Title: Lactate and TCA-cycle organic acids in LPS-primed versus untreated mouse bone marrow-derived macrophages

Bone marrow-derived macrophages from wild-type mice were primed with bacterial lipopolysaccharide (LPS) or left untreated. LPS activates Toll-like receptor 4, switching macrophages to an inflammatory state and priming the NLRP3 inflammasome for later activation. Polar metabolites were extracted in cold methanol and a small targeted panel of organic acids, lactate and tricarboxylic acid (TCA) cycle intermediates, was measured by triple-quadrupole LC-MS/MS.

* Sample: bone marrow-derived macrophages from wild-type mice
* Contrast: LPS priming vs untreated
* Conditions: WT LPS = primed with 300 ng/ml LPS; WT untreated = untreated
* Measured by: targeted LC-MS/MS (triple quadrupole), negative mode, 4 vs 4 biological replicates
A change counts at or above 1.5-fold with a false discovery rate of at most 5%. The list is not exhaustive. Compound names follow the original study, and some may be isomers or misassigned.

Of 5 compounds compared, 3 were higher and none lower in “WT LPS” than in “WT untreated”.

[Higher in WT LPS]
* Lactic acid [3.8×, 4/4 agree]
* Succinic acid [2.1×, 4/4 agree]
* Malic acid [2.1×, 4/4 agree]

Higher lactate fits the well-known shift of LPS-activated macrophages towards aerobic glycolysis. Succinate accumulation is a hallmark of LPS-stimulated macrophages and has been linked to stabilization of HIF-1α and IL-1β induction. Only a handful of organic acids were measured, so this is not a broad metabolic survey.